Title: Mus musculus Collagen alpha-1(IV) chain (Col4a1)

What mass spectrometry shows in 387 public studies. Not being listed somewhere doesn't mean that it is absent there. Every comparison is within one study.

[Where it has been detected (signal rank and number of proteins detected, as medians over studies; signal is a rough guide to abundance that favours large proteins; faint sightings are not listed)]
  cornea (Mus musculus with Homo sapiens) [rank 30 of 830 (1 study)]
  middle cerebral artery [rank 36 of 1100 (1 study)]
  thoracic aorta [rank 100 of 7900 (1 study)]
  back skin dermis [rank 55 of 1900 (1 study)]
  superior mesenteric artery [rank 88 of 2400 (1 study)]
  small mesenteric artery [rank 59 of 1100 (1 study)]
  glomeruli [rank 240 of 9700 (1 study)]
  glomerulus [rank 230 of 4100 (4 studies, 57 to 1100)]
  aorta [rank 240 of 3600 (3 studies, 120 to 550)]
  colon (Mus musculus with Citrobacter rodentium) [rank 290 of 4700 (1 study)]
  ear dermis [rank 190 of 2000 (1 study)]
  dorsal root ganglion [rank 440 of 8800 (2 studies, 400 to 480)]
  tendon [rank 240 of 2300 (1 study)]
  kidney glomerulus [rank 610 of 8800 (1 study)]
  cornea [rank 240 of 1000 (2 studies, 42 to 440)]
  aortic root [rank 380 of 2400 (1 study)]
  sciatic nerve [rank 580 of 5500 (6 studies, 390 to 1600)]
  podocytes [rank 720 of 7400 (1 study)]
  gonadal adipose tissue [rank 680 of 6400 (1 study)]
  right ventricle [rank 580 of 4600 (3 studies, 500 to 1400)]
  3T3-L1 adipocytes [rank 460 of 3000 (1 study)]
  cerebral microvessels [rank 460 of 2300 (1 study)]
  gastrocnemius muscle [rank 560 of 3400 (5 studies, 430 to 1100)]
  epididymal white adipose tissue [rank 680 of 4800 (5 studies, 570 to 1000)]
  skin [rank 780 of 5400 (2 studies, 700 to 860)]
  EpH4 cells [rank 450 of 1800 (1 study)]
  flexor digitorum brevis muscle [rank 440 of 1700 (1 study)]
  subcutaneous white adipose tissue [rank 850 of 6100 (3 studies, 820 to 1000)]
  left ventricle [rank 780 of 4600 (5 studies, 480 to 1900)]
  stomach [rank 1100 of 7700 (3 studies, 570 to 2200)]
  skeletal muscle fibers [rank 470 of 1500 (3 studies, 160 to 1300)]
  pericytes [rank 880 of 5000 (1 study)]
  ileum (Mus musculus with Schistosoma mansoni) [rank 420 of 1100 (1 study)]
  lung [rank 1000 of 5700 (16 studies, middle half 540 to 2100)]
  GT1-7 cells [rank 820 of 3700 (1 study)]
  pulmonary artery smooth muscle cells [rank 630 of 2200 (1 study)]
  ovary [rank 1100 of 6900 (2 studies, 970 to 1300)]
  visceral adipose tissue [rank 1100 of 6300 (2 studies, 850 to 1400)]
  granulosa cells [rank 800 of 3200 (1 study)]
  soleus muscle [rank 950 of 4200 (7 studies, 190 to 1800)]
  thymus [rank 1300 of 7900 (2 studies, 970 to 1600)]
  tibialis anterior muscle [rank 660 of 2000 (3 studies, 370 to 1100)]
  extensor digitorum longus muscle [rank 870 of 3400 (2 studies, 790 to 960)]
  bEnd.3 cells [rank 1200 of 5300 (2 studies)]
  heart [rank 1000 of 3700 (27 studies, middle half 690 to 1400)]
  blood myeloid cells [rank 1400 of 6000 (1 study)]
  lung fibroblasts [rank 1500 of 7100 (1 study)]
  subcutaneous adipose tissue [rank 1500 of 6200 (2 studies, 1400 to 1500)]
  cerebral cortex [rank 1500 of 6700 (6 studies, 960 to 5400)]
  colon [rank 1100 of 3300 (8 studies, middle half 840 to 1500)]
  lung tumor [rank 1400 of 5000 (2 studies, 490 to 2200)]
  cardiac endothelial cells [rank 900 of 2100 (1 study)]
  kidney [rank 1500 of 5800 (17 studies, middle half 790 to 2800)]
  ileum [rank 1200 of 3600 (2 studies, 530 to 1900)]
  heart left ventricle [rank 950 of 2200 (5 studies, 410 to 1300)]
  brown adipose tissue [rank 1400 of 4700 (8 studies, middle half 1000 to 2100)]
  gonadal white adipocytes [rank 1800 of 7600 (1 study)]
  peripheral nerve [rank 1100 of 2900 (1 study)]
  lymph node fibroblastic reticular cells [rank 1100 of 2800 (1 study)]
  triceps brachii muscle [rank 960 of 2000 (1 study)]
  heart infarct border zone [rank 1200 of 2900 (1 study)]
  skin fibroblasts [rank 1600 of 5400 (1 study)]
  liver endothelial cells [rank 1400 of 4100 (1 study)]
  MEF cells [rank 1600 of 5100 (1 study)]
  skeletal muscle [rank 1300 of 3500 (12 studies, middle half 820 to 2100)]
  quadriceps muscle [rank 1300 of 3100 (3 studies, 1100 to 2100)]
  adipose tissue [rank 1800 of 6500 (1 study)]
  embryo [rank 1800 of 5700 (1 study)]
  jejunum [rank 1700 of 5400 (3 studies, 1400 to 2800)]
  MutuDC cells [rank 1900 of 6400 (1 study)]
  embryonic fibroblasts [rank 1900 of 6400 (21 studies, middle half 1300 to 2500)]
  reprogrammed hepatocytes [rank 1500 of 3800 (1 study)]
  tenocytes [rank 1900 of 6200 (1 study)]
  kidney cortex [rank 1000 of 1700 (1 study)]
  TtT/GF cells [rank 1100 of 2000 (1 study)]
  pancreas [rank 2100 of 7400 (2 studies, 1500 to 2800)]
  urine [rank 1100 of 2000 (1 study)]
  mIMCD-3 cells [rank 1800 of 5100 (2 studies, 810 to 2700)]
  cecum [rank 1600 of 4200 (1 study)]
  submandibular gland [rank 1600 of 3900 (1 study)]
  hypothalamus [rank 2000 of 6000 (3 studies, 750 to 2100)]
  cardiomyocytes [rank 2000 of 5800 (2 studies, 400 to 3600)]
  right atrium [rank 2000 of 5500 (2 studies, 780 to 3100)]
  CLU177 cells [rank 1700 of 4100 (1 study)]
  medial prefrontal cortex [rank 1300 of 2400 (1 study)]
  muscle stem cells [rank 2100 of 5900 (2 studies, 1200 to 2900)]
  renal proximal tubule cells [rank 1200 of 2000 (1 study)]
  olfactory bulb [rank 1900 of 4800 (2 studies)]
  NIH-3T3 cells [rank 2200 of 5800 (4 studies, 1700 to 3200)]
  cardiac outflow tract [rank 2300 of 6200 (1 study)]
  cecal submucosal edema [rank 1300 of 2100 (1 study)]
  liver [rank 2100 of 5300 (45 studies, middle half 1600 to 3100)]
  forepaw [rank 1700 of 3500 (1 study)]
  intestine [rank 2600 of 7800 (2 studies, 1500 to 3700)]
  left atrium [rank 2200 of 5300 (2 studies, 700 to 3700)]
  sublingual gland [rank 1900 of 3900 (1 study)]
  muscle [rank 1800 of 3500 (2 studies, 1400 to 2100)]
  spleen [rank 2500 of 7000 (8 studies, middle half 1900 to 3400)]
  cerebellum [rank 2500 of 6300 (4 studies, 1400 to 3400)]
  circle of Willis [rank 2000 of 4000 (1 study)]
  proximal colon [rank 2400 of 5900 (1 study)]
  primary myoblasts [rank 2300 of 5000 (2 studies, 1600 to 2900)]
  tail tendon [rank 1500 of 2300 (1 study)]
  kidney tubules [rank 2500 of 6100 (2 studies, 2400 to 2700)]
  fibroblasts [rank 2600 of 6400 (2 studies, 2000 to 3200)]
  hippocampus [rank 2300 of 4800 (19 studies, middle half 1900 to 2800)]
  neuroblastoma tumor [rank 3000 of 8200 (2 studies, 2200 to 3900)]
  cortical astrocytes [rank 2700 of 6500 (1 study)]
  lens [rank 1900 of 3100 (2 studies, 1600 to 2200)]
  neural progenitor cells [rank 2300 of 4600 (2 studies, 1300 to 3300)]
  C2C12 myotubes [rank 2500 of 5400 (2 studies, 2100 to 3000)]
  marginal zone B cells [rank 2400 of 4900 (1 study)]
  splenic marginal zone B cells [rank 2400 of 4900 (1 study)]
  distal colon [rank 2700 of 6000 (1 study)]
  E0771 cells [rank 2800 of 6000 (1 study)]
  striatum [rank 2900 of 6500 (3 studies, 2100 to 5400)]
  liver sinusoidal endothelial cells [rank 3000 of 6500 (1 study)]
  ML-1 cells [rank 3100 of 7000 (1 study)]
  somites [rank 3200 of 7500 (1 study)]
  embryo head [rank 3200 of 7400 (1 study)]
  pancreatic cancer cells [rank 3200 of 7100 (1 study)]
  brain endothelial cells [rank 3000 of 6400 (2 studies, 2600 to 3500)]
  small intestine [rank 3200 of 6900 (1 study)]
  muscle-tendon junction [rank 2300 of 3400 (1 study)]
  head [rank 3000 of 5800 (1 study)]
  calvarial osteoblasts [rank 2800 of 4800 (1 study)]
  iKras PDAC cells [rank 2900 of 5100 (1 study)]
  anterior presomitic mesoderm [rank 3500 of 7500 (1 study)]
  liver-recruited macrophages [rank 2800 of 4600 (1 study)]
  intestinal organoids [rank 2700 of 4400 (2 studies, 1700 to 3800)]
  brain [rank 3200 of 5900 (18 studies, middle half 2500 to 3600)]
  embryonic stem cells [rank 3100 of 4900 (5 studies, 1400 to 5100)]
  testis [rank 3700 of 7200 (3 studies, 860 to 4100)]
  retina [rank 2900 of 4400 (3 studies, 1300 to 4900)]
  hepatoma cells [rank 4200 of 8600 (1 study)]
  prefrontal cortex [rank 3400 of 5500 (2 studies, 3000 to 3800)]
  RAW264.7 cells [rank 3600 of 6200 (1 study)]
  peritoneal exudate cells [rank 3200 of 4700 (1 study)]
  peritoneal mast cells [rank 3300 of 4700 (1 study)]
  bone marrow-derived macrophages [rank 3800 of 6400 (4 studies, 2000 to 5000)]
  posterior presomitic mesoderm [rank 4100 of 7400 (1 study)]
  diaphragm [rank 3800 of 6100 (1 study)]
  preosteoclasts [rank 3700 of 5600 (1 study)]
  large intestine [rank 4300 of 7300 (1 study)]
  splenic red pulp macrophages [rank 4200 of 6400 (1 study)]
  thalamus [rank 5100 of 8800 (1 study)]
  Hepa 1-6 cells [rank 4800 of 7800 (1 study)]
  hippocampal graft (Homo sapiens with Mus musculus) [rank 4800 of 7600 (1 study)]
  mammary xenograft tumor (Homo sapiens with Mus musculus) [rank 5400 of 8300 (1 study)]

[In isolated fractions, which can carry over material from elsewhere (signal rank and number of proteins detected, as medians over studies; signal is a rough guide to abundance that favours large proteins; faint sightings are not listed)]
  liver, extracellular matrix [rank 45 of 2800 (1 study)]
  3T3-J2 fibroblasts, culture medium [rank 36 of 1100 (1 study)]
  Matrigel, extracellular matrix [rank 26 of 460 (1 study)]
  fibroblasts, culture medium [rank 61 of 1900 (2 studies, 7 to 120)]
  pancreas, extracellular matrix [rank 23 of 200 (1 study)]
  lung, nuclear extract [rank 150 of 7400 (1 study)]
  brain endothelial cells, culture medium [rank 80 of 2000 (1 study)]
  embryonic fibroblasts, culture medium [rank 90 of 2300 (2 studies, 20 to 160)]
  placenta, extracellular vesicles [rank 75 of 1200 (1 study)]
  pancreatic ductal adenocarcinoma cells, integrin adhesion complexes [rank 49 of 420 (1 study)]
  HEp3 xenograft tumor, extracellular matrix (Homo sapiens with Mus musculus) [rank 37 of 180 (1 study)]
  dermal fibroblasts, culture medium [rank 72 of 510 (3 studies, 22 to 85)]
  dermal microvascular endothelial cells, extracellular vesicles [rank 210 of 3300 (1 study)]
  astrocytes, culture medium [rank 220 of 3400 (1 study)]
  lens, cytoskeleton [rank 54 of 200 (1 study)]
  reprogrammed hepatocytes, culture medium [rank 160 of 1700 (1 study)]
  gonadal white adipocytes, culture medium [rank 420 of 6900 (1 study)]
  Engelbreth-Holm-Swarm sarcoma, extracellular matrix [rank 230 of 1600 (1 study)]
  heart, decellularized extracellular matrix [rank 340 of 2600 (1 study)]
  pancreas, extracellular matrix-enriched fraction [rank 250 of 1200 (1 study)]
  brown adipose tissue, mitochondria [rank 290 of 1500 (1 study)]
  pancreatic cancer cells, culture medium [rank 490 of 2800 (1 study)]
  GT1-7 cells, light organelle pellet [rank 560 of 3500 (1 study)]
  embryonic fibroblasts, membranes [rank 680 of 3700 (1 study)]
  lung, integral membranes [rank 530 of 2200 (1 study)]
  SCLC cells, extracellular vesicles [rank 570 of 2300 (1 study)]
  kidney, nuclear extract [rank 1200 of 7200 (1 study)]
  lung, extracellular vesicles [rank 760 of 2600 (1 study)]
  pancreas, soluble fraction [rank 960 of 4000 (1 study)]
  hepatic stellate cells, membranes [rank 950 of 3900 (1 study)]
  brown adipocytes, mitochondria [rank 870 of 3200 (1 study)]
  brain endothelial cells, extracellular vesicles [rank 1100 of 4900 (1 study)]
  GT1-7 cells, mitochondria [rank 980 of 3400 (1 study)]
  liver, nuclear extract [rank 1800 of 6500 (1 study)]
  bone marrow, membranes [rank 2300 of 8900 (1 study)]

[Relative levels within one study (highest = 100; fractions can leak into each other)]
  kidney 100, liver 47, brain 30
  lung 100, gonadal adipose tissue 24, subcutaneous white adipose tissue 22, heart 16, down to bone marrow 1
  dorsal root ganglion 100, sciatic nerve 27, dorsal spinal cord 15, paw skin 4
  fractions of 4T1 cells: motile vesicles 100, large extracellular vesicles 19, blebbisomes 12, small extracellular vesicles 8, down to 2800 g pellet 6

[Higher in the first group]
  angiotensin II infusion vs saline [aorta segments of adult male Ldlr-/- mice]: 1.6-fold (n=48)
  Compound 27 Elovl1 inhibitor (7 days) vs vehicle [membrane fraction of bone marrow cells from INR leukemic mice co-cultured with bone marrow endothelial cells]: 3.5-fold (n=3)
  24 h starvation vs untreated [cultured Kras-driven mouse cancer cells (PMXS vector control line)]: 1.9-fold (n=3)
  treated vs untreated [distal colon of mice]: 4.7-fold (n=8)
  CYLD-deficient vs wild-type, day 3 of reprogramming [mouse embryonic fibroblasts and early iPSC colonies during reprogramming with Yamanaka factors]: 1.8-fold (n=3)
  Elp3 knockout vs control, both DMSO [mouse EPP2 pancreatic cancer cells with doxycycline-induced Cas9]: 2-fold (n=5)
  high-fat diet-induced obesity vs chow-fed control [inguinal white adipose tissue of adult male C57BL/6J mice]: 2.1-fold (n=5)
  unilateral ureteral obstruction vs sham operation [kidney of adult mice]: 2.5-fold (n=5)
  Slc33a1 knockout with empty vector vs Slc33a1 cDNA add-back [Slc33a1 knockout KPK mouse lung cancer cells]: 2.3-fold (n=3)
  postnatal day 30 vs postnatal day 1, wild type [whole lenses of postnatal day 30 C57BL/6J mice vs whole lenses of postnatal day 1 C57BL/6J mice]: 1.5-fold (n=3)
  hepatocyte-specific HyD-LIR-Venus expression (Alb-Cre) vs HyD-LIR flox/flox control without Cre [livers of 5-week-old HyD-LIR flox/flox mice]: 1.8-fold
  Apc/Smad4 intestinal cancer cachexia vs wild-type littermates, females [liver of C57BL/6N-background mice]: 1.5-fold (n=2)
  MYC-driven hepatocellular carcinoma (MYC on) vs normal liver (MYC off) [liver of LAP-tTA/tetO-MYC mice]: 3.1-fold (n=9)
  Suox knockout vs wild type [liver of mice]: 2.8-fold (n=5)
  HCC recurrence vs no recurrence [distant normal liver tissue of mice with hepatocellular carcinoma]: 1.7-fold (n=7)
  bleomycin-induced fibrosis at day 28 vs healthy day 0 [lung tissue of mice]: 2.4-fold (n=4)
  bleomycin (21 days) vs PBS, in wild type [lung of adult C57BL/6J mice]: 1.5-fold (n=3)
  APP NL-G-F knock-in vs wild type, 12 months old [CD11b-positive microglia isolated from cerebrum of mice]: 2.4-fold (n=3)
  bafilomycin A1 vs mock [MutuDC dendritic cell line from mouse]: 3.2-fold (n=3)
  valinomycin with oleic acid vs valinomycin alone [mouse NIH-3T3 fibroblasts]: quantified only in Valinomycin + oleic acid (n=3)
  cycloheximide vs control [mouse NIH/3T3 fibroblasts]: 1.7-fold (n=4)
  cerulein-induced acute pancreatitis vs sham [pancreas of mice]: 1.9-fold (n=6)
  old vs young [back skin of mice]: 1.7-fold (n=4)
  imiquimod with vehicle gel vs vehicle gel only [back skin of adult mice]: 2.1-fold (n=6)
  early pachytene vs zygotene spermatocytes [sorted male germ cells from mouse testis]: 1.9-fold (n=3)
  oim/oim vs wild type, C57BL/6J background [tail tendon of 18-week-old female C57BL/6J mice, high-salt and SDS extract fraction]: 5.9-fold (n=3)
  exercise training vs sedentary [triceps muscle of mice]: 1.5-fold (n=5)

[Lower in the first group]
  mTOR inhibitor (2 days) vs normal E4.5 [single pre-implantation mouse embryos]: 2.3-fold (n=5)
  1 µM angiotensin II vs control [small extracellular vesicles from mouse brain endothelial cells]: 1.6-fold (n=3)
  DSS colitis day 80 vs healthy [decellularized extracellular matrix of colon from mice]: 2.1-fold (n=5)
  oxaliplatin (25 uM, 48 h) vs vehicle [cultured dorsal root ganglion explants of adult wild-type mice]: 1.8-fold (n=4)
  day 3 vs day 0 of reprogramming, wild-type [mouse embryonic fibroblasts and early iPSC colonies during reprogramming with Yamanaka factors]: 2-fold (n=3)
  8 weeks high-fat diet vs 8 weeks regular chow [epididymal visceral white adipose tissue of mice]: 10-fold (n=5)
  4 weeks high-fat diet then 4 weeks chow vs 8 weeks regular chow [epididymal visceral white adipose tissue of mice]: 7-fold (n=5)
  96 h vs 0 h [mouse embryonic stem cell-derived gastruloids]: quantified only in 0 h (n=3)
  medium from Atg7 knockout adipocytes vs medium from wild type adipocytes, both on high-fat diet [medium conditioned for 24 h by gonadal white adipose tissue adipocytes from high-fat-diet-fed mice]: 2.5-fold (n=4)
  wild-type Citrobacter rodentium infection vs uninfected [intestinal epithelial cells isolated from the colon of mice]: 1.5-fold (n=2)
  4 weeks vs 1 week of age [kidney of C57BL/6J mice]: 4.3-fold (n=10)
  SEKI melanoma xenograft cachexia vs tumour-free controls, males [liver of BALB/c nude mice]: 1.7-fold (n=2)
  low arginine vs normal arginine medium, both with DMSO [mouse MBEC4 brain microvascular endothelial cells]: 1.6-fold (n=3)
  valinomycin vs vehicle [mouse NIH-3T3 fibroblasts]: quantified only in DMSO control (n=3)
  spared nerve injury vs sham surgery, 14 days after [sciatic nerve of 4-week-old male mice]: 1.8-fold (n=6)
  zileuton vs vehicle gel, both with imiquimod [back skin of adult mice]: 2.1-fold (n=6)
  anti-IL-17RA antibody vs vehicle gel, both with imiquimod [back skin of adult mice]: 2.4-fold (n=6)
  cold (5 °C) vs thermoneutral (30 °C), 3 weeks [subcutaneous white adipose tissue of male C57BL/6J mice]: 1.9-fold (n=5)

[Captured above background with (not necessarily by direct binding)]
  microcystin-LR beads vs empty beads, double knockout cells [microcystin-LR bead pull-downs from mouse embryonic fibroblasts]: 2.9-fold (n=3)
  TurboID pull-down vs general negative control [TurboID streptavidin pull-downs from mouse embryonic fibroblast cells]: 2.6-fold (n=5)
  biotin added vs no biotin, after yeast cell uptake [streptavidin pull-downs from mouse MuTuDC dendritic cells expressing TurboID-IRAP]: quantified only in with biotin (n=4)

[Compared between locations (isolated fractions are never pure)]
  MoVes vs small EVs [extracellular vesicles from mouse 4T1 breast cancer cells]: 14-fold higher (n=3)
  MoVes vs large EVs [extracellular vesicles from mouse 4T1 breast cancer cells]: 4.5-fold higher (n=3)
  brain capillary fraction vs whole brain lysate [Mus musculus]: 44-fold higher (n=4)
  cerebellum vs frontal cortex [Mus musculus]: 1.9-fold higher (n=8)
  distal vs proximal colon epithelium [Mus musculus]: 1.5-fold higher (n=4)
  dorsal spinal cord vs dorsal root ganglia [Mus musculus]: 6.4-fold lower (n=6)
  kidney vs brain [Mus musculus]: 3.3-fold higher (n=2)
  kidney vs liver, ZT4 [Mus musculus nuclear extract]: 2.1-fold higher (n=3)
  kidney vs liver, ZT7 [Mus musculus nuclear extract]: 4.4-fold higher (n=3)
  lung vs liver [Mus musculus membranes]: 36-fold higher (n=3)
  lung vs liver, ZT7 [Mus musculus nuclear extract]: 4.9-fold higher (n=3)
  lung vs liver, ZT10 [Mus musculus nuclear extract]: 38-fold higher (n=3)
  epithelial cell-enriched fraction vs whole jejunum tissue [Mus musculus]: 2.6-fold lower (n=9)